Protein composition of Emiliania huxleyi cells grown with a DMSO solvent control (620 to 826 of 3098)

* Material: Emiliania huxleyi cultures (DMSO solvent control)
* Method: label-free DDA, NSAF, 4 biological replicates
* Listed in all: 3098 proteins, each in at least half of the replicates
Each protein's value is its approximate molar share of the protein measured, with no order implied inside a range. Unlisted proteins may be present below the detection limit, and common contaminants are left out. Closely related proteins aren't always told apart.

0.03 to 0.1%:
* A0A0D3I4D1, aspartate--tRNA ligase
* A0A0D3J0B3, proline--tRNA ligase
* A0A0D3K8U5, Helicase C-terminal domain-containing protein
* ACAT1, Acetyl-CoA acetyl transferase
* AP2A-1, AP-2 complex subunit alpha
* AP2B1, AP complex subunit beta
* ATPVE, Vacuolar H+-ATPase V1 sector, subunit E
* EMIHUDRAFT_101295, Uncharacterized protein
* EMIHUDRAFT_104012, DUF1279 domain-containing protein
* EMIHUDRAFT_109999, CCT-theta
* EMIHUDRAFT_115094, Uncharacterized protein
* EMIHUDRAFT_116987, phosphoserine phosphatase
* EMIHUDRAFT_125335, Pre-mRNA-processing factor 19
* EMIHUDRAFT_196543, Tic22-like family protein
* EMIHUDRAFT_198360, J domain-containing protein
* EMIHUDRAFT_205477, Uncharacterized protein
* EMIHUDRAFT_208792, Uncharacterized protein
* EMIHUDRAFT_209761, Mitochondrial import inner membrane translocase subunit
* EMIHUDRAFT_212438, diaminopimelate epimerase
* EMIHUDRAFT_217082, Mitochondrial carrier protein
* EMIHUDRAFT_219912, Redoxin domain-containing protein
* EMIHUDRAFT_226258, Uncharacterized protein
* EMIHUDRAFT_227657, DUF4148 domain-containing protein
* EMIHUDRAFT_234356, Uncharacterized protein
* EMIHUDRAFT_236544, HTH La-type RNA-binding domain-containing protein
* EMIHUDRAFT_237754, EF-hand domain-containing protein
* EMIHUDRAFT_242726, ShKT domain-containing protein
* EMIHUDRAFT_243338, Phosphoglycerate mutase
* EMIHUDRAFT_243518, ABM domain-containing protein
* EMIHUDRAFT_243741, Uncharacterized protein
* EMIHUDRAFT_243857, Uncharacterized protein
* EMIHUDRAFT_246165, Uncharacterized protein
* EMIHUDRAFT_247148, Uncharacterized protein
* EMIHUDRAFT_249981, Uncharacterized protein
* EMIHUDRAFT_258919, Uncharacterized protein
* EMIHUDRAFT_311254, Tubulin alpha chain
* EMIHUDRAFT_311445, Uncharacterized protein
* EMIHUDRAFT_356218, non-specific serine/threonine protein kinase
* EMIHUDRAFT_358841, 60S acidic ribosomal protein P1
* EMIHUDRAFT_362850, RRM domain-containing protein
* EMIHUDRAFT_363263, SUI1 domain-containing protein
* EMIHUDRAFT_363966, Uncharacterized protein
* EMIHUDRAFT_364242, Uncharacterized protein
* EMIHUDRAFT_364562, Uncharacterized protein
* EMIHUDRAFT_364946, Proteasome subunit beta type
* EMIHUDRAFT_366867, Uncharacterized protein
* EMIHUDRAFT_370251, 2Fe-2S ferredoxin-type domain-containing protein
* EMIHUDRAFT_370690, Stage V sporulation protein S
* EMIHUDRAFT_371417, Uncharacterized protein
* EMIHUDRAFT_414699, Eukaryotic translation initiation factor 4E
* EMIHUDRAFT_415245, Importin N-terminal domain-containing protein
* EMIHUDRAFT_415539, Aspartyl-tRNA synthetase
* EMIHUDRAFT_415819, Nuclear transport factor 2
* EMIHUDRAFT_416006, Glutamyl-tRNA synthetase
* EMIHUDRAFT_416368, Putative short-chain dehydrogenase/reductase SDR
* EMIHUDRAFT_417649, Succinate--CoA ligase
* EMIHUDRAFT_418190, Pentapeptide repeat-containing protein
* EMIHUDRAFT_418341, Aldolase A
* EMIHUDRAFT_419061, UDP-glucose 4-epimerase
* EMIHUDRAFT_419556, Heat shock protein 60
* EMIHUDRAFT_420900, 40S ribosomal protein S27
* EMIHUDRAFT_421173, 2-oxoisovalerate dehydrogenase subunit alpha
* EMIHUDRAFT_421474, Uncharacterized protein
* EMIHUDRAFT_421493, Aspartate aminotransferase
* EMIHUDRAFT_421500, Seryl-tRNA synthetase
* EMIHUDRAFT_421687, Cell division protein FtsZ
* EMIHUDRAFT_422325, Putative death-specific protein with Ca binding EF hand domain
* EMIHUDRAFT_422784, 60S ribosomal protein L23
* EMIHUDRAFT_423817, phosphoribosylaminoimidazolesuccinocarboxamide synthase
* EMIHUDRAFT_424396, 50S ribosomal protein L11
* EMIHUDRAFT_428148, Transaldolase
* EMIHUDRAFT_429248, Acetyl-CoA carboxylase
* EMIHUDRAFT_429577, Thioredoxin domain-containing protein
* EMIHUDRAFT_431117, GrpE protein homolog
* EMIHUDRAFT_431823, Uncharacterized protein
* EMIHUDRAFT_431908, STI1 domain-containing protein
* EMIHUDRAFT_432658, Mitochondrial import receptor subunit tom40
* EMIHUDRAFT_432777, Proteasome subunit beta type
* EMIHUDRAFT_433656, Sugar phosphate transporter domain-containing protein
* EMIHUDRAFT_433662, NAD(P)-binding domain-containing protein
* EMIHUDRAFT_433816, UDP-glucose 4-epimerase
* EMIHUDRAFT_434721, STI1 domain-containing protein
* EMIHUDRAFT_43480, CobW C-terminal domain-containing protein
* EMIHUDRAFT_434814, CSD domain-containing protein
* EMIHUDRAFT_434946, Heat shock protein 70
* EMIHUDRAFT_434985, Uncharacterized protein
* EMIHUDRAFT_435143, Putative prohibitin
* EMIHUDRAFT_435205, Uncharacterized protein
* EMIHUDRAFT_435394, Peptidylprolyl isomerase
* EMIHUDRAFT_435400, Acetyl-CoA acetyltransferase
* EMIHUDRAFT_435466, 2-dehydro-3-deoxyphosphogluconate aldolase
* EMIHUDRAFT_436024, Putative hydroxyacyl-coenzyme A dehydrogenase/3-ketoacyl-coenzyme A thiolase/enoyl-coenzyme A hydratase alpha subunit
* EMIHUDRAFT_436167, EpsinR
* EMIHUDRAFT_436192, Inorganic pyrophosphatase
* EMIHUDRAFT_436302, Uncharacterized protein
* EMIHUDRAFT_436388, Thioredoxin domain-containing protein
* EMIHUDRAFT_436948, PDZ domain-containing protein
* EMIHUDRAFT_437725, Dihydrodipicolinate synthase
* EMIHUDRAFT_438265, Oxidoreductase FAD/NAD(P)-binding domain-containing protein
* EMIHUDRAFT_438455, Fumarate hydratase
* EMIHUDRAFT_438507, Uncharacterized protein
* EMIHUDRAFT_438690, Uncharacterized protein
* EMIHUDRAFT_438899, AAA+ ATPase domain-containing protein
* EMIHUDRAFT_439006, Taurine catabolism dioxygenase-like protein
* EMIHUDRAFT_439012, Uncharacterized protein
* EMIHUDRAFT_439301, Succinate--CoA ligase
* EMIHUDRAFT_440025, Uncharacterized protein
* EMIHUDRAFT_440238, Putative metacaspase protein
* EMIHUDRAFT_440242, Putative 3-hydroxyacyl-CoA dehydrogenase
* EMIHUDRAFT_440685, Major facilitator superfamily (MFS) profile domain-containing protein
* EMIHUDRAFT_441130, Uncharacterized protein
* EMIHUDRAFT_441396, Uncharacterized protein
* EMIHUDRAFT_441704, Peptidase S53 domain-containing protein
* EMIHUDRAFT_441908, Endoplasmic reticulum resident protein 29 C-terminal domain-containing protein
* EMIHUDRAFT_442087, RRM domain-containing protein
* EMIHUDRAFT_442248, Uncharacterized protein
* EMIHUDRAFT_442952, Chromo domain-containing protein
* EMIHUDRAFT_442975, Uncharacterized protein
* EMIHUDRAFT_443114, Glucosamine/galactosamine-6-phosphate isomerase domain-containing protein
* EMIHUDRAFT_443737, Uncharacterized protein
* EMIHUDRAFT_443903, 2-C-methyl-D-erythritol 4-phosphate cytidylyltransferase, chloroplastic
* EMIHUDRAFT_444321, Asparagine--tRNA ligase
* EMIHUDRAFT_444341, Uncharacterized protein
* EMIHUDRAFT_444553, FAD-binding domain-containing protein
* EMIHUDRAFT_445032, 60S ribosomal protein L11
* EMIHUDRAFT_44530, Glyceraldehyde 3-phosphate dehydrogenase
* EMIHUDRAFT_445469, Pectinesterase inhibitor domain-containing protein
* EMIHUDRAFT_445648, Peptidylprolyl isomerase
* EMIHUDRAFT_445664, NAD(P)-binding domain-containing protein
* EMIHUDRAFT_446487, Aldolase A
* EMIHUDRAFT_446936, GST N-terminal domain-containing protein
* EMIHUDRAFT_447067, GST N-terminal domain-containing protein
* EMIHUDRAFT_447544, Uncharacterized protein
* EMIHUDRAFT_448167, Uncharacterized protein
* EMIHUDRAFT_448230, Calponin-homology (CH) domain-containing protein
* EMIHUDRAFT_448744, Uncharacterized protein
* EMIHUDRAFT_448761, MIF4G domain-containing protein
* EMIHUDRAFT_448960, Cystathionine gamma-synthase
* EMIHUDRAFT_449789, Heat shock protein 70
* EMIHUDRAFT_449867, Pyruvate dehydrogenase E1, beta subunit
* EMIHUDRAFT_450258, Uncharacterized protein
* EMIHUDRAFT_450720, 40S ribosomal protein S26
* EMIHUDRAFT_450766, Phospholipid/glycerol acyltransferase domain-containing protein
* EMIHUDRAFT_451200, Uncharacterized protein
* EMIHUDRAFT_451216, Alanine--tRNA ligase
* EMIHUDRAFT_451926, RNA helicase
* EMIHUDRAFT_452580, High light inducible protein
* EMIHUDRAFT_452725, Uncharacterized protein
* EMIHUDRAFT_452727, BolA-like protein
* EMIHUDRAFT_452787, Inorganic pyrophosphatase
* EMIHUDRAFT_452985, phosphoserine transaminase
* EMIHUDRAFT_454920, Uncharacterized protein
* EMIHUDRAFT_455075, Tryptophan--tRNA ligase, cytoplasmic
* EMIHUDRAFT_455078, Uncharacterized protein
* EMIHUDRAFT_455468, 30S ribosomal protein S20
* EMIHUDRAFT_455478, CCT-beta
* EMIHUDRAFT_456187, 26S proteasome regulatory subunit 7-like OB domain-containing protein
* EMIHUDRAFT_456412, Aldehyde dehydrogenase domain-containing protein
* EMIHUDRAFT_456826, Proliferating cell nuclear antigen
* EMIHUDRAFT_457104, EF-hand domain-containing protein
* EMIHUDRAFT_457349, Translocon Sec61/SecY plug domain-containing protein
* EMIHUDRAFT_459530, Opine dehydrogenase domain-containing protein
* EMIHUDRAFT_459906, Uncharacterized protein
* EMIHUDRAFT_460589, Ribosomal protein eL8/eL30/eS12/Gadd45 domain-containing protein
* EMIHUDRAFT_461250, Cell division cycle protein 48
* EMIHUDRAFT_462917, Glutamyl-tRNA reductase
* EMIHUDRAFT_463546, Uncharacterized protein
* EMIHUDRAFT_464600, Pre-mRNA-processing factor 19
* EMIHUDRAFT_465316, Opine dehydrogenase domain-containing protein
* EMIHUDRAFT_465318, Uncharacterized protein
* EMIHUDRAFT_465919, Aminotransferase class V domain-containing protein
* EMIHUDRAFT_466266, Adenylyl cyclase-associated protein
* EMIHUDRAFT_466778, U2A'/phosphoprotein 32 family A C-terminal domain-containing protein
* EMIHUDRAFT_467196, C2 domain-containing protein
* EMIHUDRAFT_467752, ABC1 atypical kinase-like domain-containing protein
* EMIHUDRAFT_469061, C2 domain-containing protein
* EMIHUDRAFT_470356, AAA ATPase AAA+ lid domain-containing protein
* EMIHUDRAFT_471796, NAD-dependent epimerase/dehydratase domain-containing protein
* EMIHUDRAFT_47434, YdbS-like PH domain-containing protein
* EMIHUDRAFT_48975, Peptidylprolyl isomerase
* EMIHUDRAFT_57555, adenine phosphoribosyltransferase
* EMIHUDRAFT_57979, Peptidylprolyl isomerase
* EMIHUDRAFT_59785, Rad60/SUMO-like domain-containing protein
* EMIHUDRAFT_59853, 2Fe-2S ferredoxin-type domain-containing protein
* EMIHUDRAFT_60889, Large ribosomal subunit protein uL11 C-terminal domain-containing protein
* EMIHUDRAFT_62759, NADH-cytochrome B5 reductase
* EMIHUDRAFT_63216, ATP-dependent Clp protease proteolytic subunit
* EMIHUDRAFT_67066, DNA-binding protein HU
* EMIHUDRAFT_68856, Threonine-tRNA ligase
* EMIHUDRAFT_71170, Sm domain-containing protein
* EMIHUDRAFT_75403, Uncharacterized protein
* EMIHUDRAFT_94882, Proteasome subunit alpha type
* FKB-1, Peptidylprolyl isomerase
* G6PI1, Glucose-6-phosphate isomerase
* Gamma_CA_1, Gamma carbonic anhydrase
* GR1, Glutathione reductase
* GR2, Glutathione reductase
* Lhcf39_1, Light harvesting protein
* Lhcf48, Light harvesting protein
* LSM5, U6 snRNA-associated Sm-like protein LSm5
* MAT1, Malonyl CoA-acyl carrier protein transacylase
* psaA, Photosystem I P700 chlorophyll a apoprotein A1
* psaB, Photosystem I P700 chlorophyll a apoprotein A2
* psbN, Protein PsbN
* psbY, Photosystem II reaction center protein Y
* rpl14, Large ribosomal subunit protein uL14c
* rps14, Small ribosomal subunit protein uS14c